PRKCB (Protein kinase C beta type), Bos taurus [P05126]

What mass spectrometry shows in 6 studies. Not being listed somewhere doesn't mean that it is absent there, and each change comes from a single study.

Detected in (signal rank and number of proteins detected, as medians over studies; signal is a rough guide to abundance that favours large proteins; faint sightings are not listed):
* cerebral cortex	no. 400 of 1200 (1 study)
* milk somatic cells	no. 530 of 1500 (1 study)
* arcuate nucleus	no. 2600 of 4300 (1 study)

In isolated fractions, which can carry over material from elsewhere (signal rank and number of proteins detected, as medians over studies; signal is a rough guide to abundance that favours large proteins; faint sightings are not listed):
* BL20 cells, extracellular vesicles (Bos taurus with Theileria annulata)	no. 190 of 810 (1 study)
* rod outer segments, membranes	no. 390 of 2900 (1 study)
* blood serum, filter-retained particles	no. 270 of 1100 (1 study)